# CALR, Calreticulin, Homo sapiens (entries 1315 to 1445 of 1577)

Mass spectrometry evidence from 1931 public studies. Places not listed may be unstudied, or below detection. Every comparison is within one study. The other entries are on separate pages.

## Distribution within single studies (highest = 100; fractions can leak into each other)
• TT cells 100, KYSE-270 cells 55, COR-L24 cells 41, SU.86.86 cells 33
• foreskin fibroblasts 100, 2102Ep cells 53, embryonic stem cells 40
• HFE cells 100, MKN cells 60, NUGC cells 42
• SK-N-AS cells 100, Jurkat cells 83, CAL-33 cells 52, HEK293T cells 43
• RPE1 cells 100, U2OS cells 58, HCT116 cells 40, HEK293T cells 27
• Huh7 cells 100, SNU-387 cells 90, PLC/PRF/5 cells 88, Hep3B cells 72, down to HuH-1 cells 23
• NCI-H1975 cells 100, A431 cells 85, SK-MEL-147 cells 84, Jurkat cells 65, down to K562 cells 39
• cancer-associated fibroblasts culture medium 100, colorectal cancer cell lines culture medium 83, pancreatic cancer cell lines culture medium 57, lung cancer cell lines culture medium 49
• SW1990 cells 100, PANC-1 cells 45, HPAC cells 35, AsPC-1 cells 30, down to MIA PaCa-2 cells 21
• Huh7 cells 100, SNU-387 cells 89, PLC/PRF/5 cells 89, PH5CH-LTm cells 77, down to HuH-1 cells 23
• pancreatic stellate cells 100, PANC-1 and stellate cell co-culture 39, PANC-1 cells 36
• OVSAHO cells 100, CaOV3 cells 31, A2780 cells 29, SK-OV-3 cells 27, down to ES-2 cells 15
• bone marrow reticulocytes 100, reticulocytes 67, red blood cells 29
• fractions of neural stem cells: cytosol 100, whole 94, nucleus 32
• NOMO-1 cells 100, MOLM-16 cells 70, K562 cells 40
• BT-549 cells 100, MDA-MB-231 cells 47, MCF10A cells 45
• fractions of HEK293T cells: REEP5-positive ER membrane vesicles 100, microsomes 14, whole 5
• fractions of HEK293T cells: SEC61b-positive ER membrane vesicles 100, microsomes 19, whole 6
• fractions of aorta: anion exchange early peak 100, anion exchange late peak 9, whole extract 6
• fractions of aorta: whole extract 100, anion exchange late peak 81, heparin cation exchange peak 21
• fractions of MDA-MB-231 cells: motile vesicles 100, large extracellular vesicles 74, blebbisomes 36, small extracellular vesicles 1

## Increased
• 6 Gy irradiation (48 h) vs untreated, in PBRM1 knockout cells, in human 1BR3-hTERT immortalized fibroblasts: 1.5-fold (n=2)
• PeS-9 (4 µM, 4 h) vs DMSO vehicle, in human 22Rv1 prostate cancer cells: 1.6-fold (n=3)
• PeS-9 (4 µM, 48 h) vs DMSO vehicle, in human 22Rv1 prostate cancer cells: 1.9-fold (n=3)
• 22Rv1 prostate cancer cells vs benign RWPE-1 cells, both in MEM, in human 22Rv1 prostate cancer cells vs human RWPE-1 benign prostate epithelial cells: 2.4-fold (n=3)
• gemcitabine (20 nM, 24 h) vs untreated, in human A375 melanoma cells: 1.6-fold (n=3)
• HIV-1 and SARS-CoV-2 co-infection vs mock, in primary human brain astrocytes cultured from healthy cortical tissue: 1.4-fold (n=3)
• EBV infection (14 days) vs uninfected, in primary B cells isolated from human peripheral blood and cultured: 1.4-fold (n=3)
• EBV infection (28 days) vs uninfected, in primary B cells isolated from human peripheral blood and cultured: 1.7-fold (n=3)
• ARDS vs healthy control, in sorted CD14++CD16- classical blood monocytes of adults: 3.1-fold (n=4)
• activated platelet-rich plasma vs platelet-poor plasma, in blood plasma fractions of elderly patients after depletion of abundant proteins: 3.5-fold (n=32)
• 30-day non-survivors vs survivors, baseline plasma in acute decompensation of cirrhosis, in abundant-protein-depleted blood plasma from patients with acute decompensation of cirrhosis: 1.9-fold (n=50)
• first postoperative day vs before surgery, in serum of patients undergoing elective major surgery: 1.6-fold (n=20)
• BT-549 triple-negative breast cancer cells vs non-tumorigenic MCF-10A cells, in human BT-549 breast cancer cells vs human MCF-10A breast epithelial cells: 2.3-fold (n=9)
• 96 h after BCR stimulation vs before stimulation, in primary chronic lymphocytic leukemia B cells from peripheral blood of patients, cultured ex vivo: 1.9-fold (n=6)
• interferon gamma (600 ng/ml, 48 h) vs DMSO vehicle control, in colorectal cancer patient-derived organoid cells expanded in culture: 1.4-fold (n=3)
• FBL knockdown vs scrambled control, 96 h, in cultured human cells: 1.3-fold (n=3)
• STM METTL3 inhibitor vs DMSO, in cultured human cells: 1.7-fold (n=4)
• 120 days of differentiation vs undifferentiated stem cells, in human neocortex-derived neuroepithelial stem cell cultures: 1.5-fold (n=2)
• 3D bioreactor vs 2D plate culture, exomeres, in conditioned medium of human DiFi colorectal cancer cells: 2.7-fold (n=3)
• 3D bioreactor vs 2D plate culture, supermeres, in conditioned medium of human DiFi colorectal cancer cells: 5-fold (n=3)
• TXNIP knockout vs non-targeting control, in serum-free conditioned medium (secretome) of human DLD1 colorectal cancer cells: 1.3-fold (n=3)
• DRESS vs healthy skin, in pan-cytokeratin-positive keratinocytes laser-microdissected from FFPE skin biopsies of people: 1.6-fold (n=5)
• toxic epidermal necrolysis vs healthy skin, in pan-cytokeratin-positive keratinocytes laser-microdissected from FFPE skin biopsies of people: 1.7-fold (n=5)
• Barrett's esophagus vs normal esophagus, in esophageal biopsies from humans: 2.2-fold (n=5)
• HSV-1 infection 48 h vs 0 h, in human gingival fibroblasts cultured in vitro: 1.5-fold (n=3)
• 5 µM FRB44 vs untreated, in patient-derived GNS166 glioma stem cells cultured as adherent neural stem cell cultures: 1.9-fold (n=4)
• IL-1β vs vehicle control, in human HaCaT keratinocyte cell pellets: 1.6-fold (n=5)
• USP18 knockout vs wild type, both treated with IFN, in human HAP1 cells: 2-fold (n=3)
• IFNα2a vs untreated, in USP18 knockout, in human HAP1 cells: 1.5-fold (n=3)
• E326K GCase overexpression vs empty vector, in human Flp-In T-REx HEK293 cells inducibly expressing V5-FLAG-tagged GCase or empty vector: 1.6-fold (n=2)
• L444P GCase overexpression vs empty vector, in human Flp-In T-REx HEK293 cells inducibly expressing V5-FLAG-tagged GCase or empty vector: 1.4-fold (n=2)
• GTPBP8 knockout vs wild type, in mitochondria isolated from human HEK293 cells: 1.9-fold (n=3)
• ATP5F1B knockout vs wild type, in human HEK293 cells: 1.6-fold (n=3)
• ATPAF1, ATPAF2 and FMC1 triple knockout vs wild type, in mitoplasts from human HEK293 cells: 1.5-fold (n=2)
• chronic heat stress 39 °C for 4 days vs 37 °C, Hsp90α knockout, in human HEK293T cells: 1.6-fold (n=3)
• chronic heat stress 39 °C for 4 days vs 37 °C, Hsp90β knockout, in human HEK293T cells: 1.8-fold (n=3)
• day 12 of hepatogenic differentiation vs day 0 undifferentiated, in human induced pluripotent stem cells undergoing hepatogenic differentiation: 1.9-fold (n=4)
• day 12 of HC3X differentiation vs day 0 undifferentiated, in human induced pluripotent stem cells undergoing hepatogenic differentiation: 1.9-fold (n=4)
• day 20 of HC3X differentiation vs day 0 undifferentiated, in human induced pluripotent stem cells undergoing hepatogenic differentiation: 1.6-fold (n=4)
• vaccinia virus infection (18 h) vs mock, in human HFFF-TERT fibroblasts, cell-surface glycoprotein enrichment: 3.1-fold (n=2)
• RSL3 vs vehicle (DMSO), in human HT-1080 fibrosarcoma cells: 1.5-fold (n=3)
• ionizing radiation-induced senescence vs proliferating cells, in human hTERT RPE-1 retinal pigment epithelial cells: 1.5-fold (n=4)
• day 7 vs day 0 of differentiation, in human imBMEP-A immortalized bone marrow erythroid progenitor cells: 1.6-fold (n=8)
• replicative senescent vs proliferative, in NP-40-insoluble fraction of human IMR90 lung fibroblasts: 1.6-fold (n=4)
• replicative senescent vs proliferative, both ATP-supplemented, in NP-40-insoluble fraction of human IMR90 lung fibroblasts: 1.6-fold (n=4)
• ATG12 knockout vs wild type, in human H9 embryonic stem cell-derived induced neurons at day 20 of differentiation: 1.4-fold (n=4)
• lesional vs non-lesional skin of psoriasis patients, in laser-microdissected inner epidermis (excluding stratum corneum) of human skin biopsies: 1.6-fold (n=8)
• lesional psoriasis skin vs healthy control skin, in laser-microdissected inner epidermis (excluding stratum corneum) of human skin biopsies: 1.7-fold (n=8)
• day 5 vs day 0 of doxycycline-induced NGN3 differentiation, in human NGN3-inducible iPSC-derived neurons (NGN3m line) differentiated in culture: 1.5-fold (n=3)
• day 4 of differentiation vs day 0 iPSCs, in human Ff-I01 iPSCs differentiated into hepatocyte-like cells in 2D culture: 1.8-fold (n=2)
• day 7 of differentiation vs day 0 iPSCs, in human Ff-I01 iPSCs differentiated into hepatocyte-like cells in 2D culture: 2-fold (n=3)
• day 9 of differentiation vs day 0 iPSCs, in human Ff-I01 iPSCs differentiated into hepatocyte-like cells in 2D culture: 1.6-fold (n=3)
• day 11 of differentiation vs day 0 iPSCs, in human Ff-I01 iPSCs differentiated into hepatocyte-like cells in 2D culture: 2.6-fold (n=3); this study has 3 more such comparisons
• CTL019 CAR-T cells (3 days) vs no CAR-T cells, non-targeting control, in human JeKo-1 mantle cell lymphoma cells with CRISPR activation: 1.7-fold (n=3)
• LIN28A overexpression vs empty vector, in human K562 cells stably transduced with a lentiviral vector: 1.4-fold (n=3)
• differentiation day 3 (72 h) vs proliferating myoblasts (day -1), in immortalized human KM155C25 skeletal muscle satellite cells: 1.3-fold (n=3)
• differentiation day 4 (96 h) vs proliferating myoblasts (day -1), in immortalized human KM155C25 skeletal muscle satellite cells: 1.6-fold (n=3)
• hepatocellular carcinoma vs intrahepatic cholangiocarcinoma on normal liver, in fresh-frozen tumour tissue from patients with liver or bile duct cancers: 4.4-fold (n=6)
• lung adenocarcinoma vs matched adjacent normal lung, in surgically resected lung tissue from lung adenocarcinoma patients: 2.1-fold (n=22)
• classical Hodgkin lymphoma cells vs small lymphocytic lymphoma cells, in laser-microdissected cells from FFPE lymph node tissue of a patient with composite lymphoma: 2.5-fold (n=4, technical repeats)
• M1 macrophages vs monocytes, in monocyte-derived myeloid cells from healthy human blood donors vs monocytes from healthy human blood donors: 2-fold (n=3)
• M2 macrophages vs monocytes, in monocyte-derived myeloid cells from healthy human blood donors vs monocytes from healthy human blood donors: 1.8-fold (n=3)
• TGF-β1 (10 days) vs untreated, in human MCF10A cells: 1.4-fold (n=2)
• palbociclib (7 days) vs DMSO, in serum-containing medium, in human MDA-MB-231 breast cancer cells: 1.6-fold (n=2)
• palbociclib (7 days) vs DMSO, serum-free medium for the last 24 h, in human MDA-MB-231 breast cancer cells: 1.6-fold (n=3)
• palbociclib (7 days) vs DMSO, in serum-free culture medium of human MDA-MB-231 breast cancer cells: 1.7-fold (n=3)
• E14 (1 µM, 18 h) vs DMSO, in human MM.1S multiple myeloma cells: 2.5-fold (n=4)
• COX4I1 sgRNA vs control sgRNA, in mitochondria isolated from human MOLM-13 Cas9-expressing leukemia cells: 1.3-fold (n=3)
• JWJ-01-306 (5 days) vs DMSO, in human pancreatic ductal adenocarcinoma cells: 2.1-fold (n=3)
• sotorasib plus JWJ-01-306 vs sotorasib alone (5 days), in human pancreatic ductal adenocarcinoma cells: 1.8-fold (n=3)
• day 59 duct-like organoids vs day 13 pancreatic progenitors, in pancreatic cells differentiated in vitro from human embryonic stem cell line HUES8: 2.4-fold (n=3)
• 5 uM brequinar (24 h) vs DMSO, in human PaTu-8988T pancreatic cancer cells: 1.3-fold (n=3)
• PC3 prostate cancer cells vs benign RWPE-1 cells, both in MEM, in human PC3 prostate cancer cells vs human RWPE-1 benign prostate epithelial cells: 2.8-fold (n=3)
• castration-resistant LNCaP-AI vs hormone-naive LNCaP tumours, in orthotopic tumours from human LNCaP prostate cancer cells grown in the prostate of male nude mice: 2.2-fold (n=3)
• day 8 vs day 0 of neuronal induction, 2D culture, in human ReNcell neural stem cells differentiated into neurons: 1.4-fold (n=2)
• day 18 vs day 0 of neuronal induction, 3D culture, in human ReNcell neural stem cells differentiated into neurons: 1.3-fold (n=2)
• palbociclib alone (enlarged) vs palbociclib plus Torin1 for 6 days, in human RPE1 cells arrested in G1 with palbociclib: 1.4-fold (n=3)
• KSFM vs MEM culture medium in RWPE-1 cells, in human RWPE-1 benign prostate epithelial cells: 1.7-fold (n=3)
• retinoic acid in 10% FBS for 6 days vs undifferentiated, in human SH-SY5Y neuroblastoma cells: 2.4-fold (n=3)
• retinoic acid then retinoic acid plus TPA in 10% FBS for 6 days vs undifferentiated, in human SH-SY5Y neuroblastoma cells: 2-fold (n=3)
• retinoic acid then retinoic acid plus TPA in 3% FBS for 6 days vs undifferentiated, in human SH-SY5Y neuroblastoma cells: 2-fold (n=3)
• FB23-2 (8 µM, 24 h) vs DMSO, in patient-derived SU-DIPGXIII diffuse midline glioma cells: 2.4-fold (n=3)
• oxaliplatin vs untreated, both with scramble siRNA, in human SW620 colorectal cancer cells: 1.5-fold (n=3)
• Sjögren's syndrome dry eye vs healthy subjects, in tear fluid collected on Schirmer strips from human adults: 2.7-fold (n=6)
• 20 nm ammonium gold nanoparticles (15 µg/mL, 24 h) vs untreated, in undifferentiated human THP-1 monocytic cells: 1.5-fold (n=3)
• Semliki Forest virus infection vs mock, in human THP-1 cells: 1.8-fold (n=4)
• MVA infection (12 h) vs mock-infected (12 h), in PMA-differentiated human THP-1 macrophages: 1.4-fold (n=2)
• MVA infection with cytosine arabinoside (12 h) vs mock-infected (12 h), in PMA-differentiated human THP-1 macrophages: 1.4-fold (n=2)
• IDN-6556 added to TNF plus Smac mimetic (7 h), in culture supernatant of human U937 cells: 1.8-fold (n=4)
• CKD stage 3 vs healthy controls, in urine of adult people: 1.7-fold (n=6)
• CKD stage 5 vs healthy controls, in urine of adult people: 3.3-fold (n=6)
• recipients 4 weeks after transplantation vs donors before transplantation, in urine of people in living kidney transplantation: 1.9-fold (n=23)
• reconditioning with whole blood vs decellularized, in tissue-engineered human veins: 3.7-fold (n=15)

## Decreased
• COVID-19 pneumonia vs healthy donors, in Top14 abundant-protein-depleted blood plasma from adult humans: 2.6-fold (n=10)
• 7 days storage vs immediate processing, citrate tube, in large extracellular vesicles isolated from blood plasma of healthy adults: 5.1-fold (n=3)
• 4 months after COVID-19 vs acute phase, in serum from human adults depleted of abundant proteins: 1.8-fold (n=16)
• day 43 vs day 0 of differentiation, in human cerebral organoids derived from stem cells: 1.4-fold (n=4)
• day 70 vs day 0 of differentiation, in human cerebral organoids derived from stem cells: 1.5-fold (n=4)
• day 120 vs day 0 of differentiation, in human cerebral organoids derived from stem cells: 1.5-fold (n=4)
• subarachnoid hemorrhage vs control, in cerebrospinal fluid from human patients: 1.9-fold (n=4)
• wild-type anastellin (30 µM, 24 h) vs untreated, in conditioned basal media from primary human coronary artery smooth muscle cells: 5.7-fold (n=3)
• L37AY40A mutant anastellin (30 µM, 24 h) vs untreated, in conditioned basal media from primary human coronary artery smooth muscle cells: 1.6-fold (n=3)
• neoplastic parenchyma vs histologically healthy acinar parenchyma, in microdissected parenchymal regions of pancreas from pancreatic ductal adenocarcinoma patients: 1.6-fold (n=9)
• UVA irradiation (24 h) vs unirradiated, in human HaCaT keratinocyte cell line: 1.8-fold (n=5)
• formalin fixation vs fresh-frozen, 120 min heat incubation, in human HEK293 cells: 2.7-fold (n=4)
• HNF4A DNA-binding domain deletion vs wild type, at day 9, in hepatic progenitor cells (day 9 of differentiation) derived from human embryonic stem cells: 1.9-fold (n=4)
• HNF4A DNA-binding domain deletion vs wild type, at day 16, in immature hepatocytes (day 16 of differentiation) derived from human embryonic stem cells: 1.9-fold (n=4)
• 5 uM alpha-amanitin (24 h) vs DMSO control, in secretome (conditioned medium) of human Huh-7 cells: 1.3-fold (n=2)
• Ngn2-induced neurons (18 days) vs hiPSCs, in human hiPSC-derived Ngn2-induced neurons vs human hiPSCs: 2.9-fold (n=2)
• iPSC 201B7 vs parental dermal fibroblasts, in human induced pluripotent stem cells 201B7 vs human dermal fibroblasts HDF1388 in culture: 2.1-fold (n=3)